Oryza sativa Coatomer subunit alpha-1 (Os03g0711400)

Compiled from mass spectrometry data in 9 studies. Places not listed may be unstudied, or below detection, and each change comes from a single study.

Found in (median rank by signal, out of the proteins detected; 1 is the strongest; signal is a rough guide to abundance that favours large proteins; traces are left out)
cultured cells: no. 18 of 1900 (1 study)
shoot: no. 190 of 4300 (1 study)
shoot (Oryza sativa with Rhizoctonia solani): no. 190 of 4300 (1 study)
leaf: no. 450 of 6200 (5 studies, 240 to 940)
seed: no. 510 of 6000 (1 study)
leaf (Oryza sativa with Magnaporthe oryzae): no. 360 of 2300 (1 study)
seedling: no. 490 of 4200 (1 study)

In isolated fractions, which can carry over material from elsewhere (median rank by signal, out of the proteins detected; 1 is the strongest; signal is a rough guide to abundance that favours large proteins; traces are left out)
shoot, extracellular vesicles: no. 380 of 3900 (1 study)
shoot, extracellular vesicles (Oryza sativa with Rhizoctonia solani): no. 400 of 3300 (1 study)
leaf, plasma membrane: no. 370 of 2000 (1 study)